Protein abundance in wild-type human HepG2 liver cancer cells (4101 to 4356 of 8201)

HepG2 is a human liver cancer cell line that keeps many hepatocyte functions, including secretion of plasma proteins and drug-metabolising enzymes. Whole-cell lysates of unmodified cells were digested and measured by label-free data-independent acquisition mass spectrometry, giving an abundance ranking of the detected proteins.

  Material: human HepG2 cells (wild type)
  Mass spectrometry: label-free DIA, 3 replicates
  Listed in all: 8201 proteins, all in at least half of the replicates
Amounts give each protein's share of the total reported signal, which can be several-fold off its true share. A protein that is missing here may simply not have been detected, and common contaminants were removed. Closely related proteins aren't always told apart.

rank,gene name,description,amount (ppm),seen in
4101,HNF1A,Hepatocyte nuclear factor 1-alpha,20,3/3
4102,PPP1R21,Protein phosphatase 1 regulatory subunit 21,20,3/3
4103,CYP4F11,Cytochrome P450 4F11,20,3/3
4104,ATG101,Autophagy-related protein 101,20,3/3
4105,FDX1,"Adrenodoxin, mitochondrial",20,3/3
4106,PPP1R10,Serine/threonine-protein phosphatase 1 regulatory subunit 10,20,3/3
4107,SAP30BP,SAP30-binding protein,20,3/3
4108,CMC1,COX assembly mitochondrial protein homolog,20,3/3
4109,USP40,Ubiquitin carboxyl-terminal hydrolase 40,20,3/3
4110,NCAPD3,Condensin-2 complex subunit D3,20,3/3
4111,NDOR1,NADPH-dependent diflavin oxidoreductase 1,20,3/3
4112,LHPP,Phospholysine phosphohistidine inorganic pyrophosphate phosphatase,20,3/3
4113,MAN1B1,"Endoplasmic reticulum mannosyl-oligosaccharide 1,2-alpha-mannosidase",20,3/3
4114,GAPVD1,GTPase-activating protein and VPS9 domain-containing protein 1,20,3/3
4115,NIPSNAP3A,Protein NipSnap homolog 3A,20,3/3
4116,TRPT1,tRNA 2'-phosphotransferase 1,20,3/3
4117,PTPRN2,Receptor-type tyrosine-protein phosphatase N2,20,3/3
4118,MCCC1,"Methylcrotonoyl-CoA carboxylase subunit alpha, mitochondrial",20,3/3
4119,PITHD1,PITH domain-containing protein 1,20,3/3
4120,BAG1,BAG family molecular chaperone regulator 1,20,3/3
4121,SRBD1,S1 RNA-binding domain-containing protein 1,20,3/3
4122,PAXX,Protein PAXX,20,3/3
4123,AGPAT3,1-acyl-sn-glycerol-3-phosphate acyltransferase gamma,20,3/3
4124,R3HDM1,R3H domain-containing protein 1,20,3/3
4125,MBD3,Methyl-CpG-binding domain protein 3,20,3/3
4126,CDC123,Translation initiation factor eIF2 assembly protein,20,3/3
4127,TXNRD3,Thioredoxin reductase 3,20,3/3
4128,PHF23,PHD finger protein 23,20,3/3
4129,SAAL1,Protein SAAL1,20,3/3
4130,TSPAN9,Tetraspanin-9,20,3/3
4131,TBCC,Tubulin-specific chaperone C,20,3/3
4132,ANO6,Anoctamin-6,20,3/3
4133,DHX33,ATP-dependent RNA helicase DHX33,20,3/3
4134,VPS11,Vacuolar protein sorting-associated protein 11 homolog,20,3/3
4135,WIPF2,WAS/WASL-interacting protein family member 2,20,3/3
4136,NOTUM,Palmitoleoyl-protein carboxylesterase NOTUM,20,3/3
4137,AHCTF1,Protein ELYS,20,3/3
4138,ARHGEF7,Rho guanine nucleotide exchange factor 7,20,3/3
4139,GLS2,"Glutaminase liver isoform, mitochondrial",20,3/3
4140,BICD2,Protein bicaudal D homolog 2,20,3/3
4141,TIMM9,Mitochondrial import inner membrane translocase subunit Tim9,20,3/3
4142,NME6,Nucleoside diphosphate kinase 6,20,3/3
4143,PELO,Protein pelota homolog,20,3/3
4144,WDR41,WD repeat-containing protein 41,20,3/3
4145,SGPP1,Sphingosine-1-phosphate phosphatase 1,20,3/3
4146,COL18A1,Collagen type XVIII alpha 1 chain,20,3/3
4147,RNF25,E3 ubiquitin-protein ligase RNF25,20,3/3
4148,GTPBP6,Putative GTP-binding protein 6,20,3/3
4149,CHD2,Chromodomain-helicase-DNA-binding protein 2,20,3/3
4150,EMC2,ER membrane protein complex subunit 2,20,3/3
4151,HAUS8,HAUS augmin-like complex subunit 8,20,3/3
4152,CCZ1B/CCZ1,Vacuolar fusion protein CCZ1 homolog B,20,3/3
4153,MCAT,"Malonyl-CoA-acyl carrier protein transacylase, mitochondrial",20,3/3
4154,ZNF516,Zinc finger protein 516,20,3/3
4155,IPO11,Importin-11,20,3/3
4156,THUMPD3,tRNA (guanine(6)-N(2))-methyltransferase THUMP3,20,3/3
4157,GLTPD2,Glycolipid transfer protein domain-containing protein 2,20,3/3
4158,RAMAC,RNA guanine-N7 methyltransferase activating subunit,20,3/3
4159,RNF220,E3 ubiquitin-protein ligase RNF220,20,3/3
4160,TFIP11,Tuftelin-interacting protein 11,20,3/3
4161,PEX19,Peroxisomal biogenesis factor 19,20,3/3
4162,GSTZ1,Maleylacetoacetate isomerase,20,3/3
4163,NCOA4,Nuclear receptor coactivator 4,20,3/3
4164,BLTP3A,Bridge-like lipid transfer protein family member 3A,20,3/3
4165,HEATR5A,HEAT repeat-containing protein 5A,20,3/3
4166,MTA3,Metastasis-associated protein MTA3,20,3/3
4167,DDX49,Probable ATP-dependent RNA helicase DDX49,20,3/3
4168,SLC25A39,Mitochondrial glutathione transporter SLC25A39,20,3/3
4169,KNSTRN,Small kinetochore-associated protein,20,3/3
4170,PNPLA6,Patatin-like phospholipase domain-containing protein 6,20,3/3
4171,LRWD1,Leucine-rich repeat and WD repeat-containing protein 1,20,3/3
4172,KAT8,Histone acetyltransferase KAT8,20,3/3
4173,OXCT1,"Succinyl-CoA:3-ketoacid coenzyme A transferase 1, mitochondrial",20,3/3
4174,ALKBH7,"Alpha-ketoglutarate-dependent dioxygenase alkB homolog 7, mitochondrial",20,3/3
4175,CHMP5,Charged multivesicular body protein 5,20,3/3
4176,PPHLN1,Periphilin-1,20,3/3
4177,UTP25,U3 small nucleolar RNA-associated protein 25 homolog,20,3/3
4178,TLE3,Transducin-like enhancer protein 3,20,3/3
4179,POLG,DNA polymerase subunit gamma-1,20,3/3
4180,SCYL2,SCY1-like protein 2,20,3/3
4181,RP2,Protein XRP2,20,3/3
4182,CHST14,Carbohydrate sulfotransferase 14,20,3/3
4183,SIL1,Nucleotide exchange factor SIL1,20,3/3
4184,WDR76,WD repeat-containing protein 76,20,3/3
4185,TAP1,Antigen peptide transporter 1,20,3/3
4186,SRCAP,Helicase SRCAP,20,3/3
4187,DHODH,"Dihydroorotate dehydrogenase (quinone), mitochondrial",20,3/3
4188,SNAP29,Synaptosomal-associated protein 29,20,3/3
4189,SH3BP1,SH3 domain-binding protein 1,20,3/3
4190,MRM3,"rRNA methyltransferase 3, mitochondrial",20,3/3
4191,PRIM2,DNA primase large subunit,20,3/3
4192,PRKACB,cAMP-dependent protein kinase catalytic subunit beta,20,3/3
4193,FAM83H,Protein FAM83H,20,3/3
4194,LMCD1,LIM and cysteine-rich domains protein 1,20,3/3
4195,TMSB10,Thymosin beta-10,20,3/3
4196,SLC7A2,Cationic amino acid transporter 2,20,3/3
4197,TEFM,"Transcription elongation factor, mitochondrial",20,3/3
4198,TNFRSF10A,Tumor necrosis factor receptor superfamily member 10A,20,3/3
4199,RPAP3,RNA polymerase II-associated protein 3,20,3/3
4200,CWC27,Spliceosome-associated protein CWC27 homolog,20,3/3
4201,MAEA,E3 ubiquitin-protein transferase MAEA,20,3/3
4202,USP8,Ubiquitin carboxyl-terminal hydrolase 8,20,3/3
4203,ADD3,Gamma-adducin,20,3/3
4204,BROX,BRO1 domain-containing protein BROX,20,3/3
4205,KIF11,Kinesin-like protein KIF11,20,3/3
4206,NOL12,Nucleolar protein 12,19,3/3
4207,KIF2C,Kinesin-like protein KIF2C,19,3/3
4208,ABHD11,sn-1-specific diacylglycerol lipase ABHD11,19,3/3
4209,LONP2,"Lon protease homolog 2, peroxisomal",19,3/3
4210,PLPP3,Phospholipid phosphatase 3,19,3/3
4211,LLGL2,LLGL scribble cell polarity complex component 2,19,3/3
4212,TLE1,Transducin-like enhancer protein 1,19,3/3
4213,NGDN,Neuroguidin,19,3/3
4214,PTPN12,Tyrosine-protein phosphatase non-receptor type 12,19,3/3
4215,BRAT1,Integrator complex assembly factor BRAT1,19,3/3
4216,NENF,Neudesin,19,3/3
4217,CROT,Peroxisomal carnitine O-octanoyltransferase,19,3/3
4218,NUCKS1,Nuclear ubiquitous casein and cyclin-dependent kinase substrate 1,19,3/3
4219,NRM,Nurim,19,3/3
4220,ZC3H11A,Zinc finger CCCH domain-containing protein 11A,19,3/3
4221,LMTK2,Serine/threonine-protein kinase LMTK2,19,3/3
4222,WWP2,NEDD4-like E3 ubiquitin-protein ligase WWP2,19,3/3
4223,TMEM115,Transmembrane protein 115,19,3/3
4224,RPP25L,Ribonuclease P protein subunit p25-like protein,19,3/3
4225,PIK3CA,"Phosphatidylinositol 4,5-bisphosphate 3-kinase catalytic subunit alpha isoform",19,3/3
4226,QRSL1,"Glutamyl-tRNA(Gln) amidotransferase subunit A, mitochondrial",19,3/3
4227,GRK2,Beta-adrenergic receptor kinase 1,19,3/3
4228,MARCHF5,E3 ubiquitin-protein ligase MARCHF5,19,3/3
4229,GTF2E2,Transcription initiation factor IIE subunit beta,19,3/3
4230,SLC25A19,Mitochondrial thiamine pyrophosphate carrier,19,3/3
4231,TRAPPC5,Trafficking protein particle complex subunit 5,19,3/3
4232,ANKRD52,Serine/threonine-protein phosphatase 6 regulatory ankyrin repeat subunit C,19,3/3
4233,SYTL1,Synaptotagmin-like protein 1,19,3/3
4234,POLR3C,DNA-directed RNA polymerase III subunit RPC3,19,3/3
4235,TOM1L1,TOM1-like protein 1,19,3/3
4236,NDUFB1,NADH dehydrogenase [ubiquinone] 1 beta subcomplex subunit 1,19,3/3
4237,EMD,Emerin,19,3/3
4238,SPNS1,Protein spinster homolog 1,19,3/3
4239,APPL1,DCC-interacting protein 13-alpha,19,3/3
4240,NEK7,Serine/threonine-protein kinase Nek7,19,3/3
4241,SIRT5,"NAD-dependent protein deacylase sirtuin-5, mitochondrial",19,3/3
4242,FAM8A1,Protein FAM8A1,19,3/3
4243,ATG5,Autophagy protein 5,19,3/3
4244,YJU2,Splicing factor YJU2,19,3/3
4245,MAZ,Myc-associated zinc finger protein,19,3/3
4246,KIF4A,Chromosome-associated kinesin KIF4A,19,3/3
4247,COMMD3,COMM domain-containing protein 3,19,3/3
4248,TSEN34,tRNA-splicing endonuclease subunit Sen34,19,3/3
4249,MTPAP,"Poly(A) RNA polymerase, mitochondrial",19,3/3
4250,SMC5,Structural maintenance of chromosomes protein 5,19,3/3
4251,DDX28,Probable ATP-dependent RNA helicase DDX28,19,3/3
4252,ZC3H14,Zinc finger CCCH domain-containing protein 14,19,3/3
4253,SCOC,Short coiled-coil protein,19,3/3
4254,LRRC8A,Volume-regulated anion channel subunit LRRC8A,19,3/3
4255,THNSL1,Threonine synthase-like 1,19,3/3
4256,CHM,Rab proteins geranylgeranyltransferase component A 1,19,3/3
4257,DCAF1,DDB1- and CUL4-associated factor 1,19,3/3
4258,MEAK7,MTOR-associated protein MEAK7,19,3/3
4259,HAUS1,HAUS augmin-like complex subunit 1,19,3/3
4260,MICOS13,MICOS complex subunit MIC13,19,2/3
4261,PARP4,Protein mono-ADP-ribosyltransferase PARP4,19,3/3
4262,SLC29A3,Equilibrative nucleoside transporter 3,19,3/3
4263,CLIP2,CAP-Gly domain-containing linker protein 2,19,3/3
4264,POLD2,DNA polymerase delta subunit 2,19,3/3
4265,COG7,Conserved oligomeric Golgi complex subunit 7,19,3/3
4266,GTF3C4,General transcription factor 3C polypeptide 4,19,3/3
4267,NSMCE2,E3 SUMO-protein ligase NSE2,19,3/3
4268,WTAP,Pre-mRNA-splicing regulator WTAP,19,3/3
4269,FCF1,rRNA-processing protein FCF1 homolog,19,3/3
4270,FXR2,FMR1 autosomal homolog 2,19,3/3
4271,POM121C,Nuclear envelope pore membrane protein POM 121C,19,3/3
4272,GIPC1,PDZ domain-containing protein GIPC1,19,3/3
4273,RABGAP1,Rab GTPase-activating protein 1,19,3/3
4274,MRRF,"Ribosome-recycling factor, mitochondrial",19,3/3
4275,GTPBP8,GTP-binding protein 8,19,3/3
4276,SLC38A3,Sodium-coupled neutral amino acid transporter 3,19,3/3
4277,SNX8,Sorting nexin-8,19,3/3
4278,APOO,MICOS complex subunit MIC26,19,3/3
4279,ASCC2,Activating signal cointegrator 1 complex subunit 2,19,3/3
4280,ACOT8,Acyl-coenzyme A thioesterase 8,19,3/3
4281,ATM,Serine-protein kinase ATM,19,3/3
4282,RBKS,Ribokinase,19,3/3
4283,UBE3C,Ubiquitin-protein ligase E3C,19,3/3
4284,IDH3G,"Isocitrate dehydrogenase [NAD] subunit gamma, mitochondrial",19,3/3
4285,MPZL1,Myelin protein zero-like protein 1,19,3/3
4286,NDRG1,Protein NDRG1,19,3/3
4287,TAP2,Antigen peptide transporter 2,19,3/3
4288,CHD7,Chromodomain-helicase-DNA-binding protein 7,19,3/3
4289,PAXBP1,PAX3- and PAX7-binding protein 1,19,3/3
4290,KATNA1,Katanin p60 ATPase-containing subunit A1,19,3/3
4291,CDK5RAP1,Mitochondrial tRNA methylthiotransferase CDK5RAP1,19,3/3
4292,CBX8,Chromobox protein homolog 8,19,3/3
4293,ARMC9,LisH domain-containing protein ARMC9,19,3/3
4294,AKAP8,A-kinase anchor protein 8,19,3/3
4295,SERPINI1,Neuroserpin,19,3/3
4296,SFXN2,Sideroflexin-2,19,3/3
4297,LDHB,L-lactate dehydrogenase B chain,19,3/3
4298,C19orf47,Uncharacterized protein C19orf47,19,3/3
4299,ATP11A,Phospholipid-transporting ATPase IH,19,3/3
4300,IFIT5,Interferon-induced protein with tetratricopeptide repeats 5,19,3/3
4301,LRRC40,Leucine-rich repeat-containing protein 40,19,3/3
4302,WDR26,WD repeat-containing protein 26,19,3/3
4303,TMEM106B,Transmembrane protein 106B,19,3/3
4304,RANBP9,Ran-binding protein 9,19,3/3
4305,ORMDL1,ORM1-like protein 1,19,3/3
4306,EXOC7,Exocyst complex component 7,19,3/3
4307,EPB41L1,Band 4.1-like protein 1,19,3/3
4308,TIMM22,Mitochondrial import inner membrane translocase subunit Tim22,19,3/3
4309,DNAJB4,DnaJ homolog subfamily B member 4,19,3/3
4310,YY1,Transcriptional repressor protein YY1,19,3/3
4311,HIC2,Hypermethylated in cancer 2 protein,19,3/3
4312,H7C417,CRAL-TRIO domain-containing protein,19,3/3
4313,FADS1,Acyl-CoA (8-3)-desaturase,19,3/3
4314,PUSL1,tRNA pseudouridine synthase-like 1,19,3/3
4315,COQ7,"NADPH-dependent 3-demethoxyubiquinone 3-hydroxylase, mitochondrial",19,3/3
4316,RAB12,Ras-related protein Rab-12,19,3/3
4317,SLC31A1,High affinity copper uptake protein 1,19,3/3
4318,TRAPPC8,Trafficking protein particle complex subunit 8,19,3/3
4319,ZC3H18,Zinc finger CCCH-type containing 18,19,3/3
4320,ALG3,"Dol-P-Man:Man(5)GlcNAc(2)-PP-Dol alpha-1,3-mannosyltransferase",19,3/3
4321,NEMF,Ribosome quality control complex subunit NEMF,19,3/3
4322,FAM91A1,Protein FAM91A1,18,3/3
4323,TRIM14,Tripartite motif-containing protein 14,18,3/3
4324,HAUS6,HAUS augmin-like complex subunit 6,18,3/3
4325,CDKAL1,Threonylcarbamoyladenosine tRNA methylthiotransferase,18,3/3
4326,YIPF6,Protein YIPF6,18,3/3
4327,ITM2C,Integral membrane protein 2C,18,3/3
4328,PEX13,Peroxisomal membrane protein PEX13,18,3/3
4329,MAPKAPK2,MAP kinase-activated protein kinase 2,18,3/3
4330,N4BP1,NEDD4-binding protein 1,18,3/3
4331,NBEAL2,Neurobeachin-like protein 2,18,3/3
4332,UBE2G1,Ubiquitin-conjugating enzyme E2 G1,18,3/3
4333,DCP1A,mRNA-decapping enzyme 1A,18,3/3
4334,CHCHD5,Coiled-coil-helix-coiled-coil-helix domain-containing protein 5,18,3/3
4335,RALGAPA1,Ral GTPase activating protein catalytic subunit alpha 1,18,3/3
4336,PIP4K2A,Phosphatidylinositol 5-phosphate 4-kinase type-2 alpha,18,3/3
4337,RMND5A,E3 ubiquitin-protein transferase RMND5A,18,3/3
4338,ERCC6L,DNA excision repair protein ERCC-6-like,18,3/3
4339,CREG1,Protein CREG1,18,3/3
4340,RFLNB,Refilin-B,18,3/3
4341,ALG8,"Dolichyl pyrophosphate Glc1Man9GlcNAc2 alpha-1,3-glucosyltransferase",18,3/3
4342,MTHFSD,Methenyltetrahydrofolate synthase domain-containing protein,18,3/3
4343,FKBP9,Peptidyl-prolyl cis-trans isomerase FKBP9,18,3/3
4344,PKP4,Plakophilin-4,18,3/3
4345,DCAF12,DDB1- and CUL4-associated factor 12,18,3/3
4346,GBP2,Guanylate-binding protein 2,18,3/3
4347,NOA1,Nitric oxide-associated protein 1,18,3/3
4348,INTS11,Integrator complex subunit 11,18,3/3
4349,ATXN7L3B,Ataxin-7-like protein 3B,18,3/3
4350,UFSP2,Ufm1-specific protease 2,18,3/3
4351,CDKN2AIP,CDKN2A-interacting protein,18,3/3
4352,SLC26A2,Sulfate transporter,18,3/3
4353,PSME3IP1,PSME3-interacting protein,18,3/3
4354,TIMM10,Mitochondrial import inner membrane translocase subunit Tim10,18,3/3
4355,DOCK5,Dedicator of cytokinesis protein 5,18,3/3
4356,BLOC1S1,Biogenesis of lysosome-related organelles complex 1 subunit 1,18,3/3